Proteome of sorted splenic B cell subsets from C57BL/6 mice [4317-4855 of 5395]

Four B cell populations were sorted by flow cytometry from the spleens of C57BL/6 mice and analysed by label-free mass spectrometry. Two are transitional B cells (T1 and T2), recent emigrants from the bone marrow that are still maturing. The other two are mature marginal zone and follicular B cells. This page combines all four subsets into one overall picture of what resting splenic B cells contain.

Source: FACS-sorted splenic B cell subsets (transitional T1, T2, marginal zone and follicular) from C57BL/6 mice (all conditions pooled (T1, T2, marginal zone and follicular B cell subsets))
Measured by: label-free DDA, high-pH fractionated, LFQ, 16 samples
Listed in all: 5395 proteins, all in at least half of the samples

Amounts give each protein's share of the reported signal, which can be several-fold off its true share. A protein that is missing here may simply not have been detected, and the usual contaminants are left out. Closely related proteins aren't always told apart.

gene_name,amount (ppm),detected_in
Chmp5,7.3,12/16
Flot2,7.3,16/16
Slc29a3,7.3,14/16
Abr,7.2,15/16
Glrx5,7.2,16/16
Ube2f,7.2,15/16
Thap12,7.2,16/16
Mrps12,7.2,13/16
Fra10ac1,7.2,12/16
Rfxap,7.2,16/16
Phax,7.2,14/16
Tle4,7.2,13/16
Spty2d1,7.2,15/16
Stx18,7.2,16/16
Dennd2d,7.2,12/16
Mrpl55,7.2,14/16
Ythdf1,7.2,16/16
Tcf20,7.1,11/16
Fbxo3,7.1,15/16
Txndc9,7.1,15/16
Gabarap,7.1,11/16
Atg16l1,7.1,14/16
Gpcpd1,7.1,15/16
Naa30,7.1,16/16
Zfand2b,7.1,16/16
Ankzf1,7.1,13/16
Ccdc90b,7.1,14/16
Lclat1,7.1,16/16
Fsaf1,7.1,14/16
Tank,7.1,12/16
Gigyf1,7,15/16
Uvssa,7,14/16
Echdc1,7,13/16
Nudt15,7,13/16
Ssh1,7,13/16
Ftsj1,7,10/16
Dennd4a,7,15/16
Cdk1,7,11/16
Ppfia1,7,16/16
Slc2a1,7,13/16
Slc30a5,6.9,16/16
Impa2,6.9,14/16
Alg11,6.9,14/16
Yipf3,6.9,12/16
Ankrd10,6.9,15/16
Slc25a51,6.9,13/16
Ell3,6.9,15/16
Dapk3,6.9,16/16
Impdh1,6.9,14/16
Mif4gd,6.9,15/16
Sgf29,6.9,15/16
Fam98a,6.9,16/16
Tatdn1,6.8,16/16
Dync1li2,6.8,16/16
Pde6d,6.8,12/16
Gosr2,6.8,9/16
Zfand6,6.8,15/16
Kmt5c,6.8,16/16
Washc3,6.8,15/16
Tfb1m,6.8,14/16
Phf20l1,6.8,16/16
Cox17,6.8,13/16
L2hgdh,6.8,16/16
Fbxl8,6.7,13/16
Stx16,6.7,16/16
Atp11c,6.7,16/16
Erlec1,6.7,15/16
Timm22,6.7,15/16
Dennd6a,6.7,16/16
Mrpl20,6.7,16/16
Lcmt1,6.7,15/16
Entpd5,6.7,13/16
Tdp2,6.7,16/16
Cog6,6.7,15/16
Cc2d1a,6.7,14/16
Zmym3,6.7,15/16
Abhd16a,6.7,14/16
Dcp2,6.7,16/16
Sun1,6.7,16/16
Cars2,6.7,15/16
Paxx,6.7,14/16
Caap1,6.7,16/16
Ap5z1,6.7,14/16
Rreb1,6.6,13/16
Rdh13,6.6,14/16
Pex5,6.6,15/16
Ecd,6.6,14/16
Lmf1,6.6,16/16
Dennd4c,6.6,16/16
Tarbp1,6.6,13/16
Nfu1,6.6,14/16
Polr2m,6.6,15/16
Eri3,6.5,14/16
Zdhhc13,6.5,16/16
Thumpd2,6.5,15/16
Mrps21,6.5,14/16
L3mbtl3,6.5,13/16
Asah1,6.5,15/16
Wdr45b,6.5,15/16
Mmab,6.5,15/16
Pip5k1c,6.5,16/16
Agpat1,6.5,9/16
Padi2,6.5,13/16
Commd3,6.5,15/16
Ttc4,6.5,16/16
Setdb2,6.5,15/16
Cep41,6.5,16/16
Rad54l2,6.4,14/16
Dph2,6.4,16/16
Lpcat2,6.4,10/16
Cdc123,6.4,16/16
Uros,6.4,16/16
Golph3l,6.4,15/16
Hps5,6.4,16/16
Pot1,6.4,16/16
Commd9,6.4,15/16
Mitd1,6.4,16/16
Mrpl18,6.4,10/16
Kat2a,6.4,14/16
Abcb8,6.4,14/16
Rmnd5a,6.4,16/16
Tbc1d8b,6.4,16/16
Xrcc4,6.4,15/16
Polr3f,6.4,15/16
Ncoa1,6.4,16/16
Fuca1,6.4,14/16
Jmjd6,6.4,15/16
Tmed8,6.4,10/16
Ing3,6.4,14/16
Ndufaf1,6.4,16/16
Srpk3,6.4,16/16
Tcf25,6.3,15/16
Man2b2,6.3,12/16
Mvd,6.3,15/16
Aptx,6.3,16/16
Sdcbp,6.3,11/16
Znf131,6.3,16/16
Dcakd,6.3,13/16
Arl5a,6.3,15/16
Fcmr,6.3,14/16
Clcn7,6.3,14/16
Hps6,6.3,16/16
Ceacam1,6.3,14/16
Acadsb,6.3,13/16
Pkn2,6.3,16/16
Tmem192,6.3,15/16
Poglut1,6.3,15/16
Tmf1,6.2,15/16
Golt1b,6.2,16/16
Fam3a,6.2,10/16
Aldh7a1,6.2,15/16
Chid1,6.2,13/16
Ghdc,6.2,15/16
Rufy3,6.2,11/16
C1d,6.2,9/16
Slc30a7,6.2,13/16
Stx17,6.2,16/16
Rnf25,6.2,15/16
Tada3,6.2,16/16
Acad8,6.2,10/16
Bend5,6.2,14/16
Esco1,6.2,14/16
Chchd4,6.2,10/16
Fcf1,6.2,16/16
Sgk3,6.2,16/16
Dph7,6.2,14/16
Gle1,6.2,14/16
Ears2,6.2,12/16
Atf1,6.2,9/16
Pten,6.2,16/16
Rad17,6.1,16/16
Nmt2,6.1,16/16
Isca1,6.1,16/16
Ogfod1,6.1,16/16
Surf1,6.1,13/16
Crat,6.1,12/16
Cryz,6.1,16/16
Vti1a,6.1,15/16
Ccny,6.1,16/16
Arl6ip6,6.1,15/16
Mrps18a,6.1,15/16
Capn7,6.1,14/16
Rnf7,6,14/16
Ankrd28,6,16/16
Atg16l2,6,15/16
Map3k4,6,15/16
Mbtd1,6,16/16
Cript,6,11/16
Ccdc127,6,15/16
Mgst3,6,16/16
Cyhr1,6,15/16
Lyst,6,15/16
Ubn1,6,15/16
Synj1,6,15/16
Timm10,6,11/16
Casp7,5.9,14/16
Poll,5.9,12/16
Hdac6,5.9,16/16
Stim2,5.9,14/16
Alg3,5.9,16/16
Wrap53,5.9,15/16
Nudt9,5.9,16/16
Phrf1,5.9,12/16
Tent4b,5.9,15/16
Fndc3a,5.9,11/16
Dph1,5.9,15/16
Lman2l,5.9,16/16
Zfpl1,5.9,12/16
Nars2,5.9,12/16
Rrm2b,5.9,11/16
Camk2g,5.9,16/16
Ankrd17,5.8,13/16
Zfand1,5.8,12/16
Ntmt1,5.8,16/16
Bckdha,5.8,15/16
Q3U6N9,5.8,15/16
Prmt9,5.8,14/16
Commd7,5.8,13/16
Zfp41,5.8,14/16
Arhgap18,5.8,13/16
Dhdh,5.8,14/16
Ube2a,5.8,14/16
Tecpr1,5.8,16/16
Tceanc2,5.8,15/16
Brwd1,5.8,13/16
Trip11,5.8,15/16
Stub1,5.8,15/16
Slc25a17,5.8,16/16
Kpna2,5.7,16/16
Pcyox1l,5.7,16/16
Mtmr9,5.7,15/16
Taf3,5.7,14/16
Tgs1,5.7,16/16
Ints15,5.7,16/16
Acss2,5.7,15/16
Ell,5.7,16/16
Atg2a,5.7,13/16
Rbms1/Rbms3,5.7,16/16
Spice1,5.7,14/16
Cenpo,5.7,10/16
Hpcal1,5.7,16/16
Arhgap24,5.7,12/16
Emc10,5.7,13/16
Med6,5.7,15/16
Vps13d,5.7,9/16
Agfg2,5.6,15/16
Jak3,5.6,13/16
Tmed4,5.6,14/16
Mt-Cyb,5.6,9/16
Wdr24,5.6,15/16
Alg9,5.6,14/16
Bet1,5.6,12/16
Ndufaf4,5.6,10/16
Lrrfip2,5.6,15/16
Dcun1d5,5.6,16/16
Bcr,5.6,12/16
Dgcr8,5.6,15/16
Fastkd2,5.6,16/16
Snx15,5.6,14/16
Lias,5.6,15/16
Zyg11b,5.6,16/16
Ptdss1,5.5,16/16
Dnajc1,5.5,14/16
Eya3,5.5,16/16
Xxylt1,5.5,15/16
Polr2i,5.5,14/16
Fam169b,5.5,13/16
Tsen54,5.5,11/16
Galnt2,5.5,14/16
Znf668,5.5,15/16
Zkscan3,5.5,14/16
Afg3l1,5.5,14/16
Msl2,5.5,13/16
Rps6kb1,5.5,11/16
Cant1,5.5,13/16
Tbc1d22a,5.5,14/16
Taf5l,5.5,16/16
Sirt6,5.5,15/16
Ptpra,5.4,14/16
Ccs,5.4,13/16
Nepro,5.4,14/16
Yif1a,5.4,15/16
E2f4,5.4,11/16
Fam20b,5.4,13/16
Elp5,5.4,13/16
Supt20h,5.4,16/16
Casc3,5.4,14/16
Gipc1,5.4,16/16
Thbs1,5.4,13/16
Tbc1d10a,5.4,16/16
P01636,5.4,15/16
Atpaf1,5.4,11/16
Mafk,5.4,13/16
Map3k7,5.4,15/16
Agpat4,5.4,16/16
Wdhd1,5.4,14/16
Zfc3h1,5.4,13/16
Ttf2,5.4,13/16
Tmem120a,5.3,16/16
Znf106,5.3,14/16
Stard3,5.3,13/16
Phf12,5.3,13/16
Alkbh3,5.3,16/16
Lpp,5.3,13/16
Smug1,5.3,16/16
Polr3d,5.3,14/16
Yrdc,5.3,14/16
Erg28,5.3,10/16
Mrpl57,5.3,11/16
Cep97,5.3,13/16
Mrps25,5.2,13/16
Epg5,5.2,15/16
Fiz1,5.2,15/16
Bicral,5.2,14/16
Bbx,5.2,15/16
Rint1,5.2,12/16
Pdk2,5.2,9/16
Pip5k1a,5.2,16/16
Pbx2,5.2,15/16
Taf8,5.2,15/16
Rap2b,5.2,15/16
P04940,5.2,8/16
Hhex,5.2,13/16
Bcor,5.2,15/16
Lgals8,5.2,15/16
Rnf123,5.1,11/16
Cxcr5,5.1,13/16
Nptn,5.1,10/16
Dst,5.1,15/16
Pdcl,5.1,13/16
Inpp4b,5.1,13/16
H6pd,5.1,14/16
Cox7a2l,5.1,14/16
Oas3,5.1,11/16
Adat2,5.1,13/16
Adcy7,5.1,14/16
Gatad1,5.1,16/16
Sdhd,5.1,9/16
Zer1,5.1,16/16
Ndrg1,5.1,11/16
Eif2ak4,5.1,15/16
Tdrd7,5.1,15/16
Abcg3,5.1,15/16
Sidt2,5,14/16
Comtd1,5,12/16
Usp38,5,16/16
Plekhm1,5,14/16
Map3k1,5,14/16
Mark3,5,16/16
Kifbp,5,11/16
Tcf12,5,14/16
Gtf2h3,5,14/16
Parl,5,13/16
Nras,5,11/16
Slc25a24,4.9,15/16
Msantd2,4.9,14/16
Q9CQ90,4.9,14/16
Q91V76,4.9,15/16
Diaph2,4.9,14/16
Rab27a,4.9,11/16
Timm21,4.9,13/16
Gramd2b,4.9,12/16
Msto1,4.9,15/16
Nin,4.9,12/16
Nemp2,4.9,12/16
Tigd2,4.9,14/16
Tmem131l,4.9,12/16
Mipep,4.9,14/16
Tigar,4.8,12/16
Tmem256,4.8,10/16
Akap11,4.8,15/16
Ncapg2,4.8,8/16
Chek2,4.8,12/16
Crtc3,4.8,12/16
Stau1,4.8,15/16
Ctu1,4.8,15/16
Slc7a6os,4.8,13/16
Spout1,4.8,13/16
Trappc10,4.8,14/16
Atp6ap2,4.8,13/16
Pop4,4.8,12/16
Kbtbd4,4.8,15/16
Ccdc117,4.8,16/16
Med13,4.8,15/16
Elf4,4.8,14/16
Q922M7,4.8,13/16
Dnajc17,4.7,15/16
Degs1,4.7,12/16
Tyk2,4.7,13/16
Pdcd2,4.7,15/16
Rhbdf2,4.7,13/16
Gtpbp3,4.7,14/16
Zbtb11,4.7,15/16
Kyat1,4.7,14/16
Glyctk,4.7,11/16
Ifrd2,4.7,14/16
Tor2a,4.7,15/16
Pelo,4.7,12/16
Zc3h3,4.7,12/16
Mlst8,4.7,12/16
Cyp39a1,4.7,10/16
Rab29,4.7,12/16
Pop5,4.7,10/16
P2rx4,4.7,15/16
Heca,4.6,16/16
Llgl1,4.6,12/16
Ap3s2,4.6,13/16
Tmem175,4.6,13/16
Surf2,4.6,15/16
Ccdc97,4.6,15/16
Chmp7,4.6,16/16
Stard10,4.6,10/16
Mars2,4.6,15/16
Usp11,4.6,16/16
Smg5,4.6,16/16
Znf608,4.6,11/16
Znf787,4.6,10/16
Sh3bp2,4.6,12/16
Vps8,4.5,15/16
Med25,4.5,11/16
Akap10,4.5,12/16
Ighv1-18,4.5,10/16
Znf280d,4.5,11/16
Trim59,4.5,10/16
Grsf1,4.5,13/16
Senp6,4.5,14/16
Pik3ca,4.5,13/16
Slc25a46,4.5,14/16
Trim26,4.5,16/16
Itpkb,4.5,13/16
Clcn3,4.5,13/16
Cep128,4.5,13/16
Phactr4,4.4,16/16
Adissp,4.4,8/16
Ccnl1,4.4,14/16
Ankrd11,4.4,15/16
Golga7,4.4,12/16
Oxnad1,4.4,14/16
Ypel5,4.4,15/16
Cnst,4.4,15/16
Adat3,4.4,16/16
Plbd2,4.4,16/16
Kdm2b,4.3,15/16
Bcl7c,4.3,9/16
Mospd2,4.3,15/16
Nsun6,4.3,13/16
Trip4,4.3,12/16
Mmgt1,4.3,12/16
Fastkd5,4.3,15/16
Arhgef11,4.3,13/16
Klc2,4.3,12/16
Plxnb2,4.3,9/16
Wdr83,4.3,15/16
Glipr2,4.3,14/16
Mvb12a,4.3,13/16
Clasrp,4.3,13/16
Lipa,4.3,11/16
Naa16,4.3,11/16
Lgmn,4.3,9/16
Actr6,4.3,14/16
Tgfbr2,4.3,11/16
Nup42,4.3,14/16
Scml4,4.3,15/16
Fkbp11,4.3,10/16
Med8,4.3,14/16
Zdhhc17,4.3,14/16
Tnfaip3,4.2,16/16
Tkfc,4.2,11/16
Zmiz2,4.2,11/16
Fahd1,4.2,15/16
Trnau1ap,4.2,14/16
Fcsk,4.2,13/16
Pecr,4.2,14/16
Mrfap1,4.2,10/16
Chchd10,4.2,11/16
Ing5,4.2,12/16
Rmnd1,4.2,11/16
Rbks,4.2,11/16
Eif4e3,4.2,12/16
Tgfb1,4.2,11/16
Cnot4,4.2,13/16
Pc,4.2,13/16
Ipo13,4.2,15/16
Ssna1,4.2,15/16
Arfgap3,4.2,11/16
Ccdc71l,4.2,13/16
Hikeshi,4.2,13/16
Rpp14,4.2,12/16
P01630,4.2,12/16
Micu2,4.2,16/16
Ehhadh,4.2,16/16
Chd9,4.1,12/16
Setd7,4.1,10/16
Renbp,4.1,11/16
Rabepk,4.1,14/16
Atr,4.1,15/16
Ndufb8,4.1,10/16
Npc1,4.1,11/16
Cep152,4.1,14/16
Derl2,4.1,11/16
Fam91a1,4.1,14/16
Dcp1b,4.1,15/16
Uqcc2,4.1,13/16
Sec24a,4,15/16
Leng1,4,15/16
Mbd4,4,12/16
Jtb,4,13/16
Med18,4,14/16
Ap5m1,4,16/16
Dgke,4,13/16
Haus1,4,15/16
Pigo,4,12/16
Tle5,4,12/16
Akr1e2,4,9/16
Wwp2,4,16/16
Trafd1,4,12/16
Ncapd3,4,8/16
Tmem179b,4,12/16
Rpe,3.9,10/16
Dynlt3,3.9,11/16
Ap3s1,3.9,14/16
Bola3,3.9,12/16
Crybg1,3.9,12/16
Pgghg,3.9,13/16
Rictor,3.9,13/16
Tgfbrap1,3.9,13/16
Ifit1,3.9,11/16
Kdm3a,3.9,11/16
Cdan1,3.9,11/16
Nme7,3.9,13/16
Lck,3.9,12/16
Znf598,3.9,12/16
Cdk4,3.9,11/16
Zbtb21,3.9,16/16
Mkln1,3.9,13/16
Mtrf1l,3.9,15/16
B3gnt8,3.9,10/16
Rbm43,3.8,15/16
Nudt8,3.8,11/16